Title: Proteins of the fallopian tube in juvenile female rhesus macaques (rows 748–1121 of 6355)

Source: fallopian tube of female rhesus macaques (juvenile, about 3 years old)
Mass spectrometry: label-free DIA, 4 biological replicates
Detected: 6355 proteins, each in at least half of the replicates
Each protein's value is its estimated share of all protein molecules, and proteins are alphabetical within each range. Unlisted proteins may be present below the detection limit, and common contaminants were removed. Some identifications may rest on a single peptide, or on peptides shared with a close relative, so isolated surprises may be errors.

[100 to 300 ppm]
A0A1D5QDQ9; A0A1D5QG32; A0A1D5RGJ9; Cytoplasmic aconitate hydratase (ACO1); Adenylate kinase 3 (AK3); Aldo-keto reductase family 1 member C1 (AKR1C1); Calpain-2 catalytic subunit (CAPN2); Mediator of RNA polymerase II transcription subunit 20 (CCND3); DNA damage-binding protein 1 (DDB1); Dynein light chain roadblock (DYNLRB1); EGF-containing fibulin-like extracellular matrix protein 2 (EFEMP2); NADH-cytochrome b5 reductase (EGK_03116); NADH dehydrogenase [ubiquinone] 1 beta subcomplex subunit 10 (EGK_12361); Adenine phosphoribosyltransferase (EGK_13111); Phosphopentomutase (EGK_15643); Fibrinogen gamma chain (EGK_16177); Ig-like domain-containing protein (EGK_18625); Anti-quaternary epitope monoclonal antibody heavy chain (F1D884); F6QDA6; Platelet-activating factor acetylhydrolase IB subunit alpha1 (F6TCP3); F7BU07; Protein FAM195A (FAM195A); G7N6T5; Guanine nucleotide-binding protein subunit alpha (GNAQ).
Guanine nucleotide-binding protein-like 1 (GNL1); Aspartate aminotransferase (GOT1); Glutathione S-transferase kappa (GSTK1); Heat shock 70 kDa protein 4 (HSPA4); BTB/POZ domain-containing protein KCTD12 (KCTD12); Cytosol aminopeptidase (LAP3); Uncharacterized protein (LOC721200); U6 snRNA-associated Sm-like protein LSm7 (LSM7); Matrin-3 (MATR3); Methyl-CpG-binding protein 2 (MECP2); Myoferlin (MYOF); Cytochrome c oxidase subunit NDUFA4 (NDUFA4); NADH dehydrogenase [ubiquinone] flavoprotein 1, mitochondrial (NDUFV1); Alpha-1-acid glycoprotein (ORM1); PDZ and LIM domain protein 3 (PDLIM3); Membrane-associated progesterone receptor component 2 (PGRMC2); Phosphatidylinositol 4-kinase alpha (PI4KA); Protein PML (PML); thioredoxin-dependent peroxiredoxin (PRDX4); cAMP-dependent protein kinase (PRKACB); Purine rich element binding protein B (PURB); Dihydropteridine reductase (QDPR); RNA binding protein, mRNA processing factor (RBPMS); RNA transcription, translation and transport factor protein (RTRAF).
La ribonucleoprotein (SSB); Tumor protein D54 isoform a (TPD52L2).

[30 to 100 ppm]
A0A1D5Q045; A0A1D5Q082; A0A1D5Q0D8; A0A1D5Q0H4; A0A1D5Q0I4; A0A1D5Q0P6; A0A1D5Q1D2; Purine rich element binding protein A (A0A1D5Q2R6); A0A1D5Q3A9; A0A1D5Q473; A0A1D5Q4K0; A0A1D5Q4Q7; A0A1D5Q5J0; A0A1D5Q6M9; A0A1D5Q8V1; A0A1D5Q933; A0A1D5Q9A9; A0A1D5QAU7; A0A1D5QBE0; A0A1D5QBF8; A0A1D5QBS2; A0A1D5QD84; A0A1D5QDY1.
A0A1D5QEI2; A0A1D5QGS0; A0A1D5QIE6; A0A1D5QJQ3; A0A1D5QKU8; A0A1D5QNP8; A0A1D5QPG0; A0A1D5QQM1; A0A1D5QST3; A0A1D5QUZ8; A0A1D5QWM5; A0A1D5QYW6; A0A1D5QZG2; A0A1D5R0K1; A0A1D5R1C2; A0A1D5R1Z9; A0A1D5R3V0; A0A1D5R3X8; A0A1D5R901; A0A1D5RAS1; A0A1D5RCC9; A0A1D5RGV4; A0A1D5RHU9.
A0A1D5RIA2; A0A1D5RJ46; A0A1D5RJI4; A0A1D5RK29; A0A1D5RL54; Short-chain specific acyl-CoA dehydrogenase, mitochondrial (ACADS); ATP-citrate synthase (ACLY); Acyl-coenzyme A thioesterase 13 (ACOT13); Actin related protein 1B (ACTR1B); Alpha-adducin (ADD1); Agrin (AGRN); Programmed cell death protein 6 (AHRR); A-kinase anchor protein 12 isoform 1 (AKAP12); Aldo-keto reductase family 7, member A2 (aflatoxin aldehyde reductase) (AKR7L); Protein AMBP (AMBP); Acidic leucine-rich nuclear phosphoprotein 32 family member (ANP32B); Annexin (ANXA7); AP complex subunit beta (AP2B1); DNA repair nuclease/redox regulator APEX1 (APEX1); Apoptosis inhibitor 5 (API5); Apolipoprotein E (APOE); Actin-related protein 2/3 complex subunit (ARPC1A); Arp2/3 complex 34 kDa subunit (ARPC2).
Asporin (ASPN); Calcium-transporting ATPase (ATP2A2); ATP synthase complex subunit 8 (ATP8); B-cell receptor-associated protein (BCAP31); Mitochondrial chaperone BCS1 (BCS1L); Adipose specific 2 (C10orf116); Chromosome 1 C1orf87 homolog (C1H1orf87); Complement component 1 Q subcomponent-binding protein, mitochondrial (C1QBP); Calcyclin-binding protein (CACYBP); Caldesmon isoform 5 (CALD1); Macrophage-capping protein (CAPG); Caveolin (CAV2); Cell cycle and apoptosis regulator 2 (CCAR2); CD44 antigen (CD44); Cilia- and flagella-associated protein 44 (CFAP44); Cilia- and flagella-associated protein 70 (CFAP70); Charged multivesicular body protein 2A (CHMP2A); Chloride intracellular channel protein (CLIC4); Conserved oligomeric Golgi complex subunit 2 (COG2); Coatomer subunit alpha (COPA); Coactosin-like protein (COTL1); Cytochrome c oxidase subunit 6C (COX6C); Carboxypeptidase A3 (CPA3).
Copine-3 (CPNE3); L-gulonate 3-dehydrogenase (CRYL1); Cystatin-C (CST3); C-terminal-binding protein 2 (CTBP2); Catenin delta 1 (CTNND1); Src substrate cortactin (CTTN); Cytochrome c1, heme protein, mitochondrial (CYC1); Aspartate--tRNA ligase, cytoplasmic (DARS1); Acyl-CoA-binding protein (DBI); Dynactin subunit 2 (DCTN2); Dehydrogenase/reductase SDR family member 1 (DHRS1); ATP-dependent RNA helicase DHX15 (DHX15); Dynamin-2 (DNM2); DOP1 leucine zipper like protein B (DOP1B); Nidogen-1 (EGK_02109); GOLD domain-containing protein (EGK_04326); Tensin-1 (EGK_04781); LIM and senescent cell antigen-like-containing domain protein (EGK_05658); Olfactomedin-like protein 1 (EGK_06509); Beta-2-glycoprotein 1 (EGK_08894); Tubulin beta chain (EGK_09508); HDGC (EGK_09612); Asparagine--tRNA ligase, cytoplasmic (EGK_09713).
Perilipin-4 (EGK_09942); Carbonyl reductase (NADPH) (EGK_13264); Desmoplakin (EGK_14450); Complement component C7 (EGK_16447); Myotilin (EGK_16889); Glutathione reductase (EGK_18824); Peptidyl-prolyl cis-trans isomerase D (EGK_20384); NAD(P) transhydrogenase, mitochondrial (EGK_21185); glutathione transferase (EGK_21202); Large ribosomal subunit protein eL33 (EGK_21465); Eukaryotic translation initiation factor 2 subunit 1 (EIF2S1); Eukaryotic translation initiation factor 6 (EIF6); Erythrocyte membrane protein band 4.1 like 2 (EPB41L2); Epithelial cell adhesion molecule (EPCAM); Erlin (ERLIN2); Extended synaptotagmin-2 (ESYT2); Electron transfer flavoprotein subunit alpha (ETFA); Persulfide dioxygenase ETHE1, mitochondrial (ETHE1); Junctional adhesion molecule A (F11R); F6PV37; F6QN28; F6RIU8; F6S3R4.
F6SSZ5; F6STY8; Large ribosomal subunit protein eL34 (F6W0F3); F6WHL1; F6X927; F6XR95; F6Z534; F6ZDE9; F6ZJS1; 15-oxoprostaglandin 13-reductase (F7BC73); F7C7H6; F7D0N2; Ectonucleoside triphosphate diphosphohydrolase 1 (F7EFW1); F7EGP4; F7ERJ8; F7ESV5; F7EU16; F7G702; F7GNS6; F7GWY2; F7GX08; F7GXQ7; F7HE92.
26S proteasome regulatory subunit 4 (F7HHF9); Microtubule-associated proteins 1A/1B light chain 3B (F7HI62); F7HK90; F7HKV9; F7HLH9; Phenylalanine--tRNA ligase beta subunit (FARSB); F-box only protein 11 (FBXO11); F-box/WD repeat-containing protein 4 (FBXW4); Fibrinogen beta chain (FGB); Fumarate hydratase, mitochondrial (FH); Claudin (FIS1); peptidylprolyl isomerase (FKBP3); Fibromodulin (FMOD); Fascin (FSCN1); Tissue alpha-L-fucosidase (FUCA1); G7N3R7; Galactokinase (GALK1); Rab GDP dissociation inhibitor (GDI1); Glutaredoxin-1 (GLRX); GMP reductase (GMPR2); Guanine nucleotide-binding protein subunit gamma (GNG11); Glutathione peroxidase (GPX1); Glutathione peroxidase (GPX3).
Glutathione synthetase (GSS); Glutathione S-transferase omega (GSTO1); General transcription factor II-I (GTF2I); Histone H2A (H2AC12); Immunoglobulin lambda variable 3-9 (H9H302); Heme-binding protein 1 (HEBP1); Histidine triad nucleotide-binding protein 1 (HINT1); High mobility group protein HMG-I/HMG-Y (HMGA1); Histamine N-methyltransferase (HNMT); Heterogeneous nuclear ribonucleoprotein A0 (HNRNPA0); MICOS complex subunit MIC60 (IMMT); Inosine-5'-monophosphate dehydrogenase (IMPDH2); Isochorismatase domain-containing protein 1 (ISOC1); Junction plakoglobin (JUP); small monomeric GTPase (KRAS); Keratin, type II cytoskeletal 7 (KRT7); Lymphocyte cytosolic protein 1 (LCP1); Galectin (LGALS3); Lectin, mannose binding 2 (LMAN2); RNA-binding protein 14 (LOC106992427); Sulfotransferase (LOC114669765); Uncharacterized protein (LOC694781); Eukaryotic translation initiation factor 3 subunit C (LOC705696).
Ubiquinol-cytochrome c reductase hinge protein (LOC708660); Prolow-density lipoprotein receptor-related protein 1 (LRP1); Leucine-rich repeat-containing protein 47 (LRRC47); U6 snRNA-associated Sm-like protein LSm6 (LSM6); Latent-transforming growth factor beta-binding protein 1 (LTBP1); Latexin (LXN); Acyl-protein thioesterase 1 (LYPLA1); Amine oxidase (MAOA); Microtubule-associated protein RP/EB family member 3 (MAPRE3); S-adenosylmethionine synthase (MAT2A); Transport and Golgi organization protein 1 homolog (MIA3); C-1-tetrahydrofolate synthase, cytoplasmic (MTHFD1); Myotrophin (MTPN); Myosin heavy chain 14 (MYH14); Neurobeachin (NBEA); NADH dehydrogenase [ubiquinone] 1 alpha subcomplex subunit 9, mitochondrial (NDUFA9); NADH dehydrogenase [ubiquinone] 1 subunit C2 (NDUFC2); NADH dehydrogenase [ubiquinone] iron-sulfur protein 5 (NDUFS5); NADH dehydrogenase [ubiquinone] flavoprotein 2, mitochondrial (NDUFV2); Adaptin ear-binding coat-associated protein 1 (NECAP1); Nuclear factor 1 (NFIX); Na(+)/H(+) exchange regulatory cofactor NHE-RF1 (NHERF1); Omega-amidase NIT2 (NIT2).
Nucleoside diphosphate kinase (NME3); NOC2 like nucleolar associated transcriptional repressor (NOC2L); Nephrocystin-1 (NPHP1); Neuroplastin (NPTN); Nuclear migration protein nudC (NUDC); Small ribosomal subunit protein eS10 (NUDT3); Homeodomain interacting protein kinase 1 (OLFML3); Ubiquitin thioesterase OTUB1 (OTUB1); Succinyl-CoA:3-ketoacid-coenzyme A transferase (OXCT1); Platelet-activating factor acetylhydrolase IB subunit alpha (PAFAH1B1); Paralemmin-1 (PALM); Pericentrin (PCNT); PDZ and LIM domain protein 4 (PDLIM4); PDZ and LIM domain 5 (PDLIM5); Pescadillo homolog (PES1); 14 kDa phosphohistidine phosphatase (PHPT1); Serine/threonine-protein kinase N3 (PKN3); Inorganic pyrophosphatase (PPA1); Inorganic pyrophosphatase (PPA2); Peptidyl-prolyl cis-trans isomerase (PPIF); PRA1 family protein (PRAF2); Proteasome subunit alpha type (PSMA3); Proteasome subunit alpha type (PSMA5).
Proteasome subunit beta (PSMB2); Proteasome subunit beta (PSMB4); 26S proteasome regulatory subunit 6B (PSMC4); Proteasome activator complex subunit 2 (PSME2); Proteasome inhibitor PI31 subunit (PSMF1); Polypyrimidine tract-binding protein 2 (PTBP2); Prostaglandin-H2 D-isomerase (PTGDS); Prostacyclin synthase (PTGIS); Inactive tyrosine-protein kinase 7 (PTK7); Alpha-1,4 glucan phosphorylase (PYGB); Ras-related protein Rab (RAB32); RAB3A interacting protein like 1 (RAB3IL1); small monomeric GTPase (RAB5C); RALY heteroous nuclear ribonucleoprotein (RALY); RB binding protein 4, chromatin remodeling factor (RBBP4); Serine hydrolase RBBP9 (RBBP9); RNA binding motif protein 39 (RBM39); Regulator of chromosome condensation (RCC1); Protein RCC2 (RCC2); Rho-related GTP-binding protein RhoC (RHOC); Receptor tyrosine kinase like orphan receptor 2 (ROR2); Large ribosomal subunit protein uL4 (RPL4); Dolichyl-diphosphooligosaccharide--protein glycosyltransferase subunit 2 (RPN2).
Ribosome-binding protein 1 (RRBP1); Scaffold attachment factor B2 (SAFB2); Sterile alpha motif domain containing 9 (SAMD9); Histone deacetylase complex subunit SAP18 (SAP18); Succinate dehydrogenase [ubiquinone] iron-sulfur subunit, mitochondrial (SDHB); Selenoprotein H (SELENOH); Septin 10 (SEPTIN10); Septin (SEPTIN11); Septin 9 (SEPTIN9); Serine incorporator 2 (SERINC2); Plasma protease C1 inhibitor (SERPING1); Splicing factor 3B subunit 3 (SF3B3); Staphylococcal nuclease domain-containing protein (SND1); Small nuclear ribonucleoprotein polypeptide A' (SNRPA1); Small nuclear ribonucleoprotein-associated protein (SNRPB); Beta-2-syntrophin (SNTB2); Sorbin and SH3 domain containing 1 (SORBS1); Sorbin and SH3 domain containing 2 (SORBS2); Sorbin and SH3 domain containing 3 (SORBS3); SPARC-like protein 1 (SPARCL1); Signal recognition particle 14 kDa protein (SRP14); Signal recognition particle 9 kDa protein (SRP9); Serine and arginine rich splicing factor 11 (SRSF11).
FACT complex subunit SSRP1 (SSRP1); Spermatid perinuclear RNA-binding protein (STRBP); Succinate--CoA ligase [ADP-forming] subunit beta, mitochondrial (SUCLA2); Synergin gamma (SYNRG); Serotransferrin (TF); Mitochondrial import inner membrane translocase subunit (TIMM13); Transmembrane emp24 domain-containing protein 10 (TMED10); Transmembrane protein 205 (TMEM205); Tropomodulin-1 (TMOD1); Translationally-controlled tumor protein (TPT1); Tubulin alpha chain (TUBA4A); Twinfilin-1 (TWF1); Thioredoxin domain-containing protein 17 (TXNDC17); SUMO-activating enzyme subunit 2 (UBA2); Ubiquitin-conjugating enzyme E2 K (UBE2K); Ubiquitin carboxyl-terminal hydrolase (UCHL1); Ubiquinol-cytochrome c reductase core protein II (UQCRC2); Up-regulated during skeletal muscle growth protein 5 (USMG5); Non-selective voltage-gated ion channel VDAC3 (VDAC3); VPS26, retromer complex component A (VPS26A); Vacuolar protein sorting-associated protein 35 (VPS35); von Willebrand factor A domain-containing protein 1 (VWA1); WAP four-disulfide core domain protein 2 (WFDC2).
Wolframin (WFS1); Zinc finger protein 490 (ZNF490).